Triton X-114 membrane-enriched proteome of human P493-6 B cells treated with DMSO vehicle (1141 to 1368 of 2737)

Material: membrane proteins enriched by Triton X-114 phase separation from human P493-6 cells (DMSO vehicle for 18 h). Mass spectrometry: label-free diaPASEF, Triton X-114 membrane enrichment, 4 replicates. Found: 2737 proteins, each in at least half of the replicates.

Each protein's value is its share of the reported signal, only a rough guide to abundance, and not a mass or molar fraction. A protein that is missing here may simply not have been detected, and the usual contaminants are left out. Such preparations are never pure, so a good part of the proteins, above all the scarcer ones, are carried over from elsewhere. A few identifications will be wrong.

1141. Dynamin-1-like protein (DNM1L)  110 ppm
1142. Plasma membrane calcium-transporting ATPase 4 (ATP2B4)  110 ppm
1143. Sorting nexin-2 (SNX2)  110 ppm
1144. Putative divalent cation/proton antiporter TMEM165 (TMEM165)  110 ppm
1145. Protein-tyrosine kinase 2-beta (PTK2B)  110 ppm
1146. V-type proton ATPase subunit E 1 (ATP6V1E1)  110 ppm
1147. AP-1 complex subunit beta-1 (AP1B1)  110 ppm
1148. Protein O-mannose kinase (POMK)  110 ppm
1149. Phosphoinositide 3-kinase adapter protein 1 (PIK3AP1)  110 ppm
1150. Vacuolar protein sorting-associated protein 35 (VPS35)  110 ppm
1151. BLOC-1-related complex subunit 6 (BORCS6)  110 ppm
1152. NADH dehydrogenase [ubiquinone] 1 beta subcomplex subunit 7 (NDUFB7)  110 ppm
1153. Large ribosomal subunit protein uL22 (RPL17)  110 ppm
1154. Interleukin-27 receptor subunit alpha (IL27RA)  110 ppm
1155. 26S proteasome regulatory subunit 6B (PSMC4)  110 ppm
1156. Activated RNA polymerase II transcriptional coactivator p15 (SUB1)  110 ppm
1157. Tubulin-specific chaperone D (TBCD)  110 ppm
1158. Sister chromatid cohesion protein PDS5 homolog A (PDS5A)  110 ppm
1159. Myosin-9 (MYH9)  110 ppm
1160. Metal cation symporter ZIP14 (SLC39A14)  100 ppm
1161. cAMP-dependent protein kinase type II-alpha regulatory subunit (PRKAR2A)  100 ppm
1162. Atlastin-2 (ATL2)  100 ppm
1163. Vacuolar protein sorting-associated protein 4A (VPS4A)  100 ppm
1164. Protein odr-4 homolog (ODR4)  100 ppm
1165. Structural maintenance of chromosomes protein 2 (SMC2)  100 ppm
1166. Heat shock protein 105 kDa (HSPH1)  100 ppm
1167. Lysosomal acid lipase/cholesteryl ester hydrolase (LIPA)  100 ppm
1168. Signal peptidase complex catalytic subunit SEC11C (SEC11C)  100 ppm
1169. A-kinase anchor protein 1, mitochondrial (AKAP1)  100 ppm
1170. Hexokinase-2 (HK2)  100 ppm
1171. V-type proton ATPase subunit F (ATP6V1F)  100 ppm
1172. Fatty acid synthase (FASN)  100 ppm
1173. Mitochondrial potassium channel ATP-binding subunit (ABCB8)  100 ppm
1174. Myotubularin (MTM1)  100 ppm
1175. Eukaryotic translation initiation factor 3 subunit F (EIF3F)  100 ppm
1176. Diacylglycerol lipase-beta (DAGLB)  100 ppm
1177. Solute carrier family 12 member 9 (SLC12A9)  100 ppm
1178. Torsin-1B (TOR1B)  100 ppm
1179. Ubiquinol-cytochrome c reductase complex assembly factor 2 (UQCC2)  100 ppm
1180. Monocarboxylate transporter 4 (SLC16A3)  100 ppm
1181. Peroxiredoxin-2 (PRDX2)  100 ppm
1182. Cytosolic acyl coenzyme A thioester hydrolase (ACOT7)  100 ppm
1183. Protein ZNRD2 (ZNRD2)  100 ppm
1184. Phospholipid hydroperoxide glutathione peroxidase GPX4 (GPX4)  100 ppm
1185. DCN1-like protein 5 (DCUN1D5)  100 ppm
1186. Anaphase-promoting complex subunit 5 (ANAPC5)  100 ppm
1187. Retinol dehydrogenase 14 (RDH14)  100 ppm
1188. Serine palmitoyltransferase 1 (SPTLC1)  100 ppm
1189. Mitochondrial proton/calcium exchanger protein (LETM1)  100 ppm
1190. Glutamine amidotransferase-like class 1 domain-containing protein 3, mitochondrial (GATD3)  100 ppm
1191. Scaffold protein ILK (ILK)  100 ppm
1192. Interferon-induced GTP-binding protein Mx2 (MX2)  100 ppm
1193. Ras-related protein Rab-7L1 (RAB29)  100 ppm
1194. GPI-anchor transamidase component PIGU (PIGU)  100 ppm
1195. Syntaxin-17 (STX17)  99 ppm
1196. Protein-L-histidine N-pros-methyltransferase (METTL9)  99 ppm
1197. Thioredoxin-dependent peroxide reductase, mitochondrial (PRDX3)  99 ppm
1198. Testis-expressed protein 10 (TEX10)  99 ppm
1199. C1GALT1-specific chaperone 1 (C1GALT1C1)  99 ppm
1200. Mitochondrial dynamics protein MIEF1 (MIEF1)  99 ppm
1201. Homocysteine-responsive endoplasmic reticulum-resident ubiquitin-like domain member 1 protein (HERPUD1)  99 ppm
1202. Embigin (EMB)  99 ppm
1203. Ankyrin repeat domain-containing protein 46 (ANKRD46)  99 ppm
1204. Methylthioribose-1-phosphate isomerase (MRI1)  99 ppm
1205. Small ribosomal subunit protein eS7 (RPS7)  99 ppm
1206. Neutrophil cytosol factor 1 (NCF1)  99 ppm
1207. 1-acyl-sn-glycerol-3-phosphate acyltransferase epsilon (AGPAT5)  99 ppm
1208. 26S proteasome regulatory subunit 7 (PSMC2)  98 ppm
1209. Melanoregulin (MREG)  98 ppm
1210. Dolichyl pyrophosphate Glc1Man9GlcNAc2 alpha-1,3-glucosyltransferase (ALG8)  98 ppm
1211. Paired immunoglobulin-like type 2 receptor alpha (PILRA)  98 ppm
1212. Calcium uniporter protein, mitochondrial (MCU)  98 ppm
1213. 1,4-alpha-glucan-branching enzyme (GBE1)  98 ppm
1214. B-cell differentiation antigen CD72 (CD72)  98 ppm
1215. E3 UFM1-protein ligase 1 (UFL1)  98 ppm
1216. Delta(24)-sterol reductase (DHCR24)  98 ppm
1217. S-phase kinase-associated protein 1 (SKP1)  98 ppm
1218. Rab3 GTPase-activating protein non-catalytic subunit (RAB3GAP2)  98 ppm
1219. Inositol-tetrakisphosphate 1-kinase (ITPK1)  98 ppm
1220. Protein YIF1A (YIF1A)  98 ppm
1221. Very long chain fatty acid elongase 5 (ELOVL5)  98 ppm
1222. Pyrroline-5-carboxylate reductase 2 (PYCR2)  97 ppm
1223. 3-keto-steroid reductase/17-beta-hydroxysteroid dehydrogenase 7 (HSD17B7)  97 ppm
1224. Transportin-2 (TNPO2)  97 ppm
1225. Nuclear pore complex protein Nup205 (NUP205)  96 ppm
1226. Rap1 GTPase-GDP dissociation stimulator 1 (RAP1GDS1)  96 ppm
1227. Golgi to ER traffic protein 4 homolog (GET4)  96 ppm
1228. Peptidyl-prolyl cis-trans isomerase B (PPIB)  95 ppm
1229. BH3-interacting domain death agonist (BID)  95 ppm
1230. TraB domain-containing protein (TRABD)  95 ppm
1231. Programmed cell death 1 ligand 1 (CD274)  95 ppm
1232. Endoplasmic reticulum-Golgi intermediate compartment protein 3 (ERGIC3)  95 ppm
1233. NADH dehydrogenase [ubiquinone] iron-sulfur protein 7, mitochondrial (NDUFS7)  95 ppm
1234. Copine-1 (CPNE1)  95 ppm
1235. NADPH:adrenodoxin oxidoreductase, mitochondrial (FDXR)  95 ppm
1236. Ankyrin repeat and KH domain-containing protein 1 (ANKHD1)  95 ppm
1237. Stress-70 protein, mitochondrial (HSPA9)  94 ppm
1238. Small ribosomal subunit protein eS24 (RPS24)  94 ppm
1239. CDP-diacylglycerol--inositol 3-phosphatidyltransferase (CDIPT)  94 ppm
1240. Small ribosomal subunit protein uS4 (RPS9)  94 ppm
1241. Sestrin-2 (SESN2)  94 ppm
1242. Palmitoyltransferase ZDHHC13 (ZDHHC13)  94 ppm
1243. Monoglyceride lipase (MGLL)  94 ppm
1244. 2-oxoglutarate dehydrogenase complex component E1 (OGDH)  94 ppm
1245. Linker for activation of T-cells family member 2 (LAT2)  94 ppm
1246. Serine/threonine-protein phosphatase 2A 56 kDa regulatory subunit delta isoform (PPP2R5D)  94 ppm
1247. Huntingtin (HTT)  94 ppm
1248. Bis(monoacylglycero)phosphate synthase CLN5 (CLN5)  94 ppm
1249. Vesicle transport through interaction with t-SNAREs homolog 1A (VTI1A)  94 ppm
1250. Protein ILRUN (ILRUN)  94 ppm
1251. DNA replication licensing factor MCM3 (MCM3)  94 ppm
1252. Golgi pH regulator A (GPR89A/GPR89B)  94 ppm
1253. NADPH-dependent 3-demethoxyubiquinone 3-hydroxylase, mitochondrial (COQ7)  94 ppm
1254. Peptidyl-prolyl cis-trans isomerase FKBP8 (FKBP8)  94 ppm
1255. Leucine-rich repeat-containing protein 57 (LRRC57)  94 ppm
1256. POU domain, class 2, transcription factor 2 (POU2F2/POU2F1)  93 ppm
1257. Complement component 1 Q subcomponent-binding protein, mitochondrial (C1QBP)  93 ppm
1258. TELO2-interacting protein 1 homolog (TTI1)  93 ppm
1259. PAT complex subunit CCDC47 (CCDC47)  93 ppm
1260. Membrane-bound acylglycerophosphatidylinositol O-acyltransferase MBOAT7 (MBOAT7)  93 ppm
1261. NADH-ubiquinone oxidoreductase 75 kDa subunit, mitochondrial (NDUFS1)  93 ppm
1262. Cancer-related nucleoside-triphosphatase (NTPCR)  93 ppm
1263. BOS complex subunit NCLN (NCLN)  93 ppm
1264. Cytoplasmic FMR1-interacting protein 1 (CYFIP1/CYFIP2)  93 ppm
1265. GPI ethanolamine phosphate transferase 3, catalytic subunit (PIGO)  93 ppm
1266. Cytoplasmic FMR1-interacting protein 2 (CYFIP2)  93 ppm
1267. Chloride channel CLIC-like protein 1 (CLCC1)  92 ppm
1268. Transmembrane 9 superfamily member 1 (TM9SF1)  92 ppm
1269. E3 ubiquitin-protein ligase ARIH1 (ARIH1)  92 ppm
1270. Small ribosomal subunit protein mS29 (DAP3)  92 ppm
1271. Cohesin subunit SA-2 (STAG2)  92 ppm
1272. Inverted formin-2 (INF2)  91 ppm
1273. Sodium-coupled neutral amino acid transporter 5 (SLC38A5)  91 ppm
1274. General vesicular transport factor p115 (USO1)  91 ppm
1275. Protein SYS1 homolog (SYS1)  91 ppm
1276. Protein NipSnap homolog 2 (NIPSNAP2)  91 ppm
1277. Glycine--tRNA ligase (GARS1)  91 ppm
1278. SID1 transmembrane family member 2 (SIDT2)  91 ppm
1279. Platelet-activating factor acetylhydrolase 2, cytoplasmic (PAFAH2)  91 ppm
1280. Importin-13 (IPO13)  90 ppm
1281. Ubiquitin-conjugating enzyme E2 N (UBE2N)  90 ppm
1282. Small ribosomal subunit protein eS28 (RPS28)  90 ppm
1283. Anoctamin-6 (ANO6)  90 ppm
1284. Serine/threonine-protein phosphatase 2A catalytic subunit beta isoform (PPP2CB/PPP2CA)  90 ppm
1285. RNA-splicing ligase RtcB homolog (RTCB)  90 ppm
1286. Small ribosomal subunit protein uS15 (RPS13)  90 ppm
1287. Ubiquitin-conjugating enzyme E2 E1 (UBE2E1/UBE2E3/UBE2E2)  89 ppm
1288. N-alpha-acetyltransferase 15, NatA auxiliary subunit (NAA15)  89 ppm
1289. Suppressor of tumorigenicity 14 protein (ST14)  89 ppm
1290. Protrudin (ZFYVE27)  89 ppm
1291. Syntaxin-5 (STX5)  89 ppm
1292. GRB10-interacting GYF protein 2 (GIGYF2)  89 ppm
1293. Sorting nexin-19 (SNX19)  89 ppm
1294. Transmembrane and ubiquitin-like domain-containing protein 2 (TMUB2)  89 ppm
1295. NADH dehydrogenase [ubiquinone] flavoprotein 1, mitochondrial (NDUFV1)  89 ppm
1296. Trafficking protein particle complex subunit 6A (TRAPPC6A)  89 ppm
1297. Distal membrane-arm assembly complex protein 1 (DMAC1)  89 ppm
1298. Lysosomal-associated transmembrane protein 5 (LAPTM5)  89 ppm
1299. Aldehyde dehydrogenase X, mitochondrial (ALDH1B1)  88 ppm
1300. Mediator of RNA polymerase II transcription subunit 29 (MED29)  88 ppm
1301. Protein spinster homolog 1 (SPNS1)  88 ppm
1302. DnaJ homolog subfamily C member 11 (DNAJC11)  88 ppm
1303. Tubulin--tyrosine ligase-like protein 12 (TTLL12)  88 ppm
1304. Mitotic-spindle organizing protein 2B (MZT2B/MZT2A)  88 ppm
1305. Gasdermin-D (GSDMD)  87 ppm
1306. Lysophosphatidylserine lipase ABHD12 (ABHD12)  87 ppm
1307. Corrinoid adenosyltransferase MMAB (MMAB)  87 ppm
1308. Tetraspanin-33 (TSPAN33)  87 ppm
1309. E3 ubiquitin-protein ligase RNF149 (RNF149)  87 ppm
1310. Junction plakoglobin (JUP)  87 ppm
1311. Protein VAC14 homolog (VAC14)  87 ppm
1312. Nuclear envelope integral membrane protein 1 (NEMP1)  87 ppm
1313. Protein THEMIS2 (THEMIS2)  87 ppm
1314. Biogenesis of lysosome-related organelles complex 1 subunit 1 (BLOC1S1)  87 ppm
1315. Calcium-transporting ATPase type 2C member 1 (ATP2C1)  87 ppm
1316. Transmembrane protein 41A (TMEM41A)  87 ppm
1317. Sodium-coupled neutral amino acid symporter 2 (SLC38A2)  87 ppm
1318. Serine incorporator 1 (SERINC1)  87 ppm
1319. Ran-specific GTPase-activating protein (RANBP1)  86 ppm
1320. von Willebrand factor A domain-containing protein 8 (VWA8)  86 ppm
1321. Peroxisomal membrane protein PEX16 (PEX16)  86 ppm
1322. Rab3 GTPase-activating protein catalytic subunit (RAB3GAP1)  86 ppm
1323. FAST kinase domain-containing protein 4 (TBRG4)  86 ppm
1324. Dedicator of cytokinesis protein 2 (DOCK2)  86 ppm
1325. Transcription elongation factor A protein 1 (TCEA1)  86 ppm
1326. Serine/threonine-protein phosphatase 2A activator (PTPA)  86 ppm
1327. Homocysteine-responsive endoplasmic reticulum-resident ubiquitin-like domain member 2 protein (HERPUD2)  86 ppm
1328. Inactive tyrosine-protein kinase transmembrane receptor ROR1 (ROR1)  86 ppm
1329. Transmembrane protein 268 (TMEM268)  85 ppm
1330. Deoxynucleoside triphosphate triphosphohydrolase SAMHD1 (SAMHD1)  85 ppm
1331. Ubiquilin-2 (UBQLN2)  85 ppm
1332. Endoplasmic reticulum aminopeptidase 1 (ERAP1)  85 ppm
1333. Uncharacterized protein KIAA0040 (KIAA0040)  85 ppm
1334. Stannin (SNN)  85 ppm
1335. Cytosolic 5'-nucleotidase 3A (NT5C3A)  85 ppm
1336. Oxysterol-binding protein-related protein 10 (OSBPL10)  85 ppm
1337. Cytosolic iron-sulfur assembly component 2A (CIAO2A)  84 ppm
1338. Cytochrome b-245 chaperone 1 (CYBC1)  84 ppm
1339. Apolipoprotein B receptor (APOBR)  84 ppm
1340. Solute carrier family 12 member 6 (SLC12A6/SLC12A4)  84 ppm
1341. 5'-3' exonuclease PLD4 (PLD4)  84 ppm
1342. Ufm1-specific protease 2 (UFSP2)  83 ppm
1343. Golgi-specific brefeldin A-resistance guanine nucleotide exchange factor 1 (GBF1)  83 ppm
1344. Tumor necrosis factor ligand superfamily member 9 (TNFSF9)  83 ppm
1345. Ankyrin repeat domain-containing protein 17 (ANKRD17)  83 ppm
1346. Asparagine synthetase [glutamine-hydrolyzing] (ASNS)  83 ppm
1347. Aconitate hydratase, mitochondrial (ACO2)  83 ppm
1348. Ubiquitin thioesterase otulin (OTULIN)  83 ppm
1349. Eukaryotic translation initiation factor 4 gamma 1 (EIF4G1)  83 ppm
1350. Mediator of RNA polymerase II transcription subunit 30 (MED30)  82 ppm
1351. CD81 antigen (CD81)  82 ppm
1352. Interleukin-10 receptor subunit beta (IL10RB)  82 ppm
1353. Reticulophagy regulator 2 (RETREG2)  82 ppm
1354. Arfaptin-1 (ARFIP1)  82 ppm
1355. Lysosomal acid glucosylceramidase (GBA1)  82 ppm
1356. Receptor-type tyrosine-protein phosphatase gamma (PTPRG)  82 ppm
1357. Stearoyl-CoA desaturase (SCD)  82 ppm
1358. Eukaryotic translation initiation factor 3 subunit C-like protein (EIF3CL/EIF3C)  81 ppm
1359. Exocyst complex component 1 (EXOC1)  81 ppm
1360. Adenosine 5'-monophosphoramidase HINT1 (HINT1)  81 ppm
1361. PHD finger protein 23 (PHF23)  81 ppm
1362. SUN domain-containing protein 2 (SUN2)  81 ppm
1363. Alpha- and gamma-adaptin-binding protein p34 (AAGAB)  81 ppm
1364. AP-2 complex subunit sigma (AP2S1)  81 ppm
1365. Hsp70-binding protein 1 (HSPBP1)  81 ppm
1366. Transmembrane protein 231 (TMEM231)  81 ppm
1367. EH domain-containing protein 4 (EHD4)  81 ppm
1368. Stimulator of interferon genes protein (STING1)  81 ppm